Title: C4B63_84g74, Uncharacterized protein, Trypanosoma cruzi

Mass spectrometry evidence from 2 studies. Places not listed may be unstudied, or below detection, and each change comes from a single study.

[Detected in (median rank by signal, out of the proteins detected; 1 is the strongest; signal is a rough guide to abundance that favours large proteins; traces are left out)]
• trypomastigotes	#690 of 2300 (1 study)
• cultured cells	#1800 of 3200 (1 study)

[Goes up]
• metacyclic trypomastigotes vs epimastigotes, in Trypanosoma cruzi Sylvio X10 metacyclic trypomastigotes purified from culture vs Trypanosoma cruzi Sylvio X10 epimastigotes from axenic culture: 2.9x (n=4)
• cell-derived trypomastigotes vs epimastigotes, in Trypanosoma cruzi Sylvio X10 cell culture-derived trypomastigotes from infected H9-C2 cardiomyocyte cultures vs Trypanosoma cruzi Sylvio X10 epimastigotes from axenic culture: 1.8x (n=4)